Sus scrofa CMTM4 CKLF like MARVEL transmembrane domain containing 4

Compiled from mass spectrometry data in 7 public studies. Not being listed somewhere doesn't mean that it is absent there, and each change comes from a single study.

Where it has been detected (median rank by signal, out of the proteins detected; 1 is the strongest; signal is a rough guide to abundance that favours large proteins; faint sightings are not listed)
- ileum: no. 1400 of 3300 (1 study)
- caudate nucleus: no. 2200 of 5100 (1 study)
- pancreas: no. 2900 of 6900 (1 study)
- pancreatic ductal organoids: no. 3300 of 8300 (1 study)
- endometrium: no. 3300 of 5100 (1 study)
- pituitary gland: no. 4400 of 6400 (1 study)

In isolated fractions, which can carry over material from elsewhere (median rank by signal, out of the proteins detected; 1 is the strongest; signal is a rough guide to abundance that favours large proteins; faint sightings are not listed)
- gastric parietal cells, stimulation-associated vesicles: no. 650 of 2400 (1 study)
- gastric parietal cells, tubulovesicles: no. 660 of 2400 (1 study)